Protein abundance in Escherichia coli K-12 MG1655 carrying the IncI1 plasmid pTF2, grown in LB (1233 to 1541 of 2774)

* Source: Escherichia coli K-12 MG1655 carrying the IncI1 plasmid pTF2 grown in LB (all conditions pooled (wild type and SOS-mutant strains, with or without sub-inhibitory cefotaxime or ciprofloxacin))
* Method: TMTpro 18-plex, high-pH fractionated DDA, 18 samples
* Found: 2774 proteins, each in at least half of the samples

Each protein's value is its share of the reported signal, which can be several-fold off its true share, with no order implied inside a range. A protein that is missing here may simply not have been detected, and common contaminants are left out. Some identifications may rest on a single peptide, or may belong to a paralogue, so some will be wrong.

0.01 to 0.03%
adhP (ethanol dehydrogenase/alcohol dehydrogenase); allR (DNA-binding transcriptional repressor AllR); alr (alanine racemase 1); ampD (1,6-anhydro-N-acetylmuramoyl-L-alanine amidase); ansA (L-asparaginase 1); aphA (acid phosphatase/phosphotransferase); aroF (3-deoxy-7-phosphoheptulonate synthase, Tyr-sensitive); atoC (DNA-binding transcriptional activator/ornithine decarboxylase inhibitor AtoC); atpB (ATP synthase Fo complex subunit a); avtA (valine--pyruvate aminotransferase); baeR (DNA-binding transcriptional activator BaeR).
bamE (outer membrane protein assembly factor BamE); barA (sensor histidine kinase BarA); bioA (adenosylmethionine-8-amino-7-oxononanoate aminotransferase); bioD (dethiobiotin synthetase); bioH (pimeloyl-acyl carrier protein methyl ester esterase); birA (DNA-binding transcriptional repressor/biotin-); bisC (biotin sulfoxide reductase); chaB (putative cation transport regulator ChaB); cmoB (tRNA U34 carboxymethyltransferase); cmoM (tRNA cmo(5)U34 methyltransferase); corA (Ni(2(+))/Co(2(+))/Mg(2(+)) transporter).
cpxA (sensor histidine kinase CpxA); creA (PF05981 family protein CreA); csiE (stationary phase-inducible protein CsiE); csqR (DNA-binding transcriptional dual regulator CsqR); csrD (regulator of CsrB and CsrC decay); cyaY (frataxin CyaY); cysI (sulfite reductase, hemoprotein subunit); cysP (thiosulfate/sulfate ABC transporter periplasmic binding protein CysP); dcm (DNA-cytosine methyltransferase); dcuB (anaerobic C4-dicarboxylate transporter DcuB); dcuC (anaerobic C4-dicarboxylate transporter DcuC).
deoR (DNA-binding transcriptional repressor DeoR); dgcQ (diguanylate cyclase DgcQ); dmsD (redox enzyme maturation protein DmsD); dnaE (DNA polymerase III subunit alpha); dnaG (DNA primase); dppD (dipeptide ABC transporter ATP binding subunit DppD); dppF (dipeptide ABC transporter ATP binding subunit DppF); dsbD (thiol-disulfide exchange protein DsbD); dut (dUTP diphosphatase); edd (phosphogluconate dehydratase); efeO (ferrous iron transport system protein EfeO).
envC (murein hydrolase activator EnvC); envZ (sensor histidine kinase EnvZ); erpA (iron-sulfur cluster insertion protein ErpA); fadR (DNA-binding transcriptional dual regulator FadR); fdnH (formate dehydrogenase N subunit beta); fepA (ferric enterobactin outer membrane transporter); fetA (putative iron ABC exporter ATP-binding subunit FetA); fnr (DNA-binding transcriptional dual regulator FNR); focA (formate channel FocA); folD (bifunctional methylenetetrahydrofolate dehydrogenase/methenyltetrahydrofolate cyclohydrolase); folX (dihydroneopterin triphosphate 2'-epimerase).
fre (NAD(P)H-flavin reductase); frlR (DNA-binding transcriptional regulator FrlR); fsaA (fructose-6-phosphate aldolase 1); ftsE (cell division protein FtsE); ftsX (cell division protein FtsX); fucU (L-fucose mutarotase); gadE (DNA-binding transcriptional activator GadE); gadX (DNA-binding transcriptional dual regulator GadX); gcvH (glycine cleavage system H protein); glcD (glycolate dehydrogenase, putative FAD-linked subunit); glcF (glycolate dehydrogenase, putative iron-sulfur subunit).
glnD (protein-PII uridylyltransferase/uridylyl-removing enzyme); gloA (lactoylglutathione lyase); gloB (hydroxyacylglutathione hydrolase GloB); gloC (hydroxyacylglutathione hydrolase GloC); gph (phosphoglycolate phosphatase); gsiB (glutathione ABC transporter periplasmic binding protein); gsk (inosine/guanosine kinase); hdeD (acid-resistance membrane protein); hemG (protoporphyrinogen oxidase); hemH (ferrochelatase); hisA (1-(5-phosphoribosyl)-5-).
hisC (histidinol-phosphate aminotransferase); hisD (histidinal/histidinol dehydrogenase); hisF (imidazole glycerol phosphate synthase subunit HisF); hpf (ribosome hibernation-promoting factor); hrpB (RNA-dependent NTPase HrpB); hscB; htrL (protein HtrL); hxpA (hexitol phosphatase A); hyaD (putative hydrogenase 1 maturation protease HyaD); hyaE (putative HyaA chaperone); hyaF (protein HyaF).
hypE (carbamoyl dehydratase HypE); ibaG (acid stress protein IbaG); igaA (inner membrane protein IgaA); ilvB (acetohydroxy acid synthase I subunit IlvB); ispB (all-trans-octaprenyl-diphosphate synthase); ispD (2-C-methyl-D-erythritol 4-phosphate cytidylyltransferase); ispE (4-(cytidine 5'-diphospho)-2-C-methyl-D-erythritol kinase); kch (K(+) channel Kch); kdpD (sensor histidine kinase KdpD); lcl[1020] (hypothetical protein); lcl[1321] (hypothetical protein).
lcl[1427] (ProQ/FINO family protein); lcl[1822] (hypothetical protein); lcl[857] (PilN family type IVB pilus formation outer membrane protein); ldtD (L,D-transpeptidase LdtD); lnt (apolipoprotein N-acyltransferase); lpxB (lipid A disaccharide synthase); lpxC (UDP-3-O-acyl-N-acetylglucosamine deacetylase); lpxL (lauroyl acyltransferase); lsrK (autoinducer-2 kinase); lsrR (DNA-binding transcriptional repressor LsrR); maa (maltose O-acetyltransferase).
macA (ABC-type tripartite efflux pump membrane fusion protein); mcrB (5-methylcytosine-specific restriction enzyme subunit McrB); mdtA (multidrug efflux pump membrane fusion protein MdtA); metC (cystathionine beta-lyase/L-cysteine desulfhydrase/alanine racemase); minC (Z-ring positioning protein MinC); mioC (flavoprotein MioC); mlaA (intermembrane phospholipid transport system - outer membrane lipoprotein MlaA); mlc (DNA-binding transcriptional repressor Mlc); mlrA (DNA-binding transcriptional activator MlrA); mltA (membrane-bound lytic murein transglycosylase A); mltB (membrane-bound lytic murein transglycosylase B).
mltC (membrane-bound lytic murein transglycosylase C); mngR (DNA-binding transcriptional repressor MngR); mnmC (fused tRNA 5-aminomethyl-2-thiouridylate methyltransferase and tRNA 5-aminomethyl-2-thiouridylate synthase); moaE (molybdopterin synthase catalytic subunit); modA (molybdate ABC transporter periplasmic binding protein); modE (DNA-binding transcriptional dual regulator ModE); mog (molybdopterin adenylyltransferase); msrA (methionine sulfoxide reductase A); msrP (protein-L-methionine sulfoxide reductase catalytic subunit MsrP); msyB (acidic protein MsyB); mug (stationary phase mismatch/uracil DNA glycosylase).
mukE (chromosome partitioning protein MukE); murF (D-alanyl-D-alanine-adding enzyme); mutM (DNA-formamidopyrimidine glycosylase); nadK (NAD kinase); nanK (N-acetylmannosamine kinase); nanM (N-acetylneuraminate mutarotase); narJ (nitrate reductase 1 molybdenum cofactor assembly chaperone); narP (DNA-binding transcriptional dual regulator NarP); narX (sensor histidine kinase NarX); narZ (nitrate reductase Z subunit alpha); nfeR (DNA-binding transcriptional repressor NfeR).
nfi (endonuclease V); nlpE (sensor lipoprotein NlpE); nudE (ADP-sugar diphosphatase NudE); nudF (ADP-sugar pyrophosphatase); nupC (nucleoside:H(+) symporter NupC); oppB (murein tripeptide ABC transporter/oligopeptide ABC transporter inner membrane subunit OppB); oppC (murein tripeptide ABC transporter/oligopeptide ABC transporter inner membrane subunit OppC); osmB (osmotically-inducible lipoprotein OsmB); pabB (aminodeoxychorismate synthase subunit 1); paeA (putative cadaverine/putrescine exporter); pcm (protein-L-isoaspartate O-methyltransferase).
pdeK (c-di-GMP phosphodiesterase PdeK); pdhR (DNA-binding transcriptional dual regulator PdhR); pdxY (pyridoxal kinase 2); pheA (fused chorismate mutase/prephenate dehydratase); pncC (NMN aminohydrolase); pqqL (periplasmic metalloprotease); prmB (ribosomal protein L3 N(5)-glutamine methyltransferase); proP (osmolyte:H(+) symporter ProP); psiF (phosphate starvation-inducible protein PsiF); ptsN (phosphotransferase system enzyme IIA(Ntr)); purF (amidophosphoribosyltransferase).
puuE (4-aminobutyrate aminotransferase PuuE); pyrR (DNA-binding transcriptional activator PyrR); qorB (NAD(P)H:quinone oxidoreductase); queA (tRNA preQ1(34) S-adenosylmethionine ribosyltransferase-isomerase); queC (7-cyano-7-deazaguanine synthase); racR (DNA-binding transcriptional repressor RacR); ratA (ribosome association toxin RatA); rbn (ribonuclease BN); rbsD (D-ribose pyranase); rclA (cupric reductase RclA); rcnB (periplasmic protein involved in nickel/cobalt export).
rcsC (histidine kinase RcsC); rdgB (dITP/XTP pyrophosphatase); recG (ATP-dependent DNA helicase RecG); recN (DNA repair protein RecN); relB (antitoxin/DNA-binding transcriptional repressor RelB); rffG (dTDP-glucose 4,6-dehydratase 2); rffM (UDP-N-acetyl-D-mannosaminuronic acid transferase); rihC (ribonucleoside hydrolase RihC); rimJ (ribosomal-protein-S5-alanine N-acetyltransferase); rlhA (23S rRNA 5-hydroxycytidine C2501 synthase); rlmG (23S rRNA m(2)G1835 methyltransferase).
rnc; rpmD (50S ribosomal subunit protein L30); rraA (ribonuclease E inhibitor protein A); rsgA (ribosome small subunit-dependent GTPase A); rsmG (16S rRNA m(7)G527 methyltransferase); rsmI (16S rRNA 2'-O-ribose C1402 methyltransferase); rsxC; ruvB (Holliday junction branch migration complex subunit RuvB); sdaC (L-serine:H(+) symporter SdaC); secF (Sec translocon accessory complex subunit SecF); serB (phosphoserine phosphatase).
speE (spermidine synthase); sra (ribosome-associated protein Sra); srkA (stress response kinase A); srlR (DNA-binding transcriptional repressor SrlR); sufE (sulfur carrier protein SufE); tam (trans-aconitate 2-methyltransferase); tamA (translocation and assembly module subunit TamA); tatB (twin arginine protein translocation system - TatB protein); tcdA (tRNA threonylcarbamoyladenosine dehydratase); tdcA (DNA-binding transcriptional activator TdcA); tdk (thymidine/deoxyuridine kinase).
tehB (tellurite methyltransferase); tesA (multifunctional acyl-CoA thioesterase I and protease I and lysophospholipase L1); thrB (homoserine kinase); traH (IncI1-type conjugal transfer lipoprotein TraH); traJ (plasmid transfer ATPase TraJ); traN (IncI1-type conjugal transfer protein TraN); traT (IncI1-type conjugal transfer protein TraT); traW (IncI1-type conjugal transfer protein TraW); treF (cytoplasmic trehalase); trkA (NAD-binding component of Trk potassium transporters); trmA (tRNA m(5)U54 methyltransferase).
trmD (tRNA m(1)G37 methyltransferase); trmJ (tRNA Cm32/Um32 methyltransferase); trpR (DNA-binding transcriptional repressor TrpR); tsaD (N(6)-L-threonylcarbamoyladenine synthase, TsaD subunit); tyrA (fused chorismate mutase/prephenate dehydrogenase); ubiB (ubiquinone biosynthesis protein UbiB); ubiC (chorismate lyase); ubiH (2-octaprenyl-6-methoxyphenol 4-hydroxylase); ubiI (2-octaprenylphenol 6-hydroxylase); ugpQ (glycerophosphodiester phosphodiesterase UgpQ); ung (uracil-DNA glycosylase).
uraA (uracil:H(+) symporter UraA); uvrY (DNA-binding transcriptional activator UvrY); waaC (ADP-heptose:LPS heptosyltransferase 1); waaF (ADP-heptose--LPS heptosyltransferase 2); waaG (lipopolysaccharide glucosyltransferase I); waaJ (UDP-glucose:(glucosyl)LPS alpha-1,2-glucosyltransferase); waaQ (lipopolysaccharide core heptosyltransferase 3); waaU (putative ADP-heptose:LPS heptosyltransferase 4); xseA (exodeoxyribonuclease VII subunit XseA); xseB (exodeoxyribonuclease VII subunit XseB); xylA (xylose isomerase).
xylB (xylulokinase); xylF (xylose ABC transporter periplasmic binding protein); yafC (DNA-binding transcriptional regulator YafC); yagE (putative 2-dehydro-3-deoxygluconate aldolase); yaiW (surface-exposed outer membrane lipoprotein); ybcJ (putative RNA-binding protein YbcJ); ybhA (pyridoxal phosphate/fructose-1,6-bisphosphate phosphatase); ybiW (putative pyruvate formate lyase); ybjD (DUF2813 domain-containing protein YbjD); ybjI (5-amino-6-(5-phospho-D-ribitylamino)uracil phosphatase); ybjX (DUF535 domain-containing protein YbjX).
ycbZ (putative ATP-dependent protease YcbZ); ycdY (chaperone protein YcdY); yceI (protein YceI); ycfH (putative metal-dependent hydrolase YcfH); yciE (DUF892 domain-containing protein YciE); yciF (DUF892 domain-containing protein YciF); yciG (stress-induced bacterial acidophilic repeat motifs-containing protein YciG); ycjF (DUF697 domain-containing inner membrane protein YcjF); ydbH (putative phospholipid transport factor YdbH); ydcJ (DUF1338 domain-containing protein YdcJ); ydiH (uncharacterized protein YdiH).
yeaK (mischarged aminoacyl-tRNA deacylase); yebE (DUF533 domain-containing inner membrane protein YebE); yebF (secreted protein YebF); yecF (DUF2594 domain-containing protein YecF); yecJ (DUF2766 domain-containing protein YecJ); yedD (lipoprotein YedD); yeeZ (putative epimerase YeeZ); yegS (lipid kinase YegS); yegW (putative DNA-binding transcriptional regulator YegW); yejA (putative oligopeptide ABC transporter periplasmic binding protein YejA); yfbR (dCMP phosphohydrolase).
yfcE (phosphodiesterase YfcE); yfdI (serotype-specific glucosyl transferase YfdI); yfjD (UPF0053 family inner membrane protein YfjD); ygeA (amino acid racemase YgeA); yggN (DUF2884 domain-containing protein YggN); yghJ (putative lipoprotein YghJ); yhbS (putative N-acetyltransferase YhbS); yhbW (putative luciferase-like monooxygenase YhbW); yhfA (OsmC family protein YhfA); yhhA (DUF2756 domain-containing protein YhhA); yhhW (quercetin 2,3-dioxygenase).
yhiN (putative oxidoreductase YhiN); yibA (putative lyase containing HEAT-repeat); yibL (DUF2810 domain-containing protein YibL); yidR (DUF3748 domain-containing galacturonate catabolism protein YidR); yieP (DNA-binding transcriptional regulator YieP); yihX (alpha-D-glucose-1-phosphate phosphatase YihX); yjdI (PF06902 family protein YjdI); yjdJ (putative N-acetyltransferase YjdJ); yjdM (zinc ribbon domain-containing protein YjdM); yjdN (PF06983 family protein YjdN); yjiA (P-loop guanosine triphosphatase YjiA).
yjjA (DUF2501 domain-containing protein YjjA); ykgE (putative lactate utilization oxidoreductase YkgE); ykgF (putative amino acid dehydrogenase with NAD(P)-binding domain and ferridoxin-like domain); ymdB (2'-O-acetyl-ADP-ribose deacetylase, regulator of RNase III activity); ynjB (putative ABC transporter periplasmic binding protein YnjB); yqcA (putative flavodoxin YqcA); yraR (putative nucleoside-diphosphate-sugar epimerase); ytfB (cell division protein YtfB); ytfE (iron-sulfur cluster repair protein YtfE); zapE (cell division protein ZapE); zipA (cell division protein ZipA).
znuA (Zn(2(+)) ABC transporter periplasmic binding protein).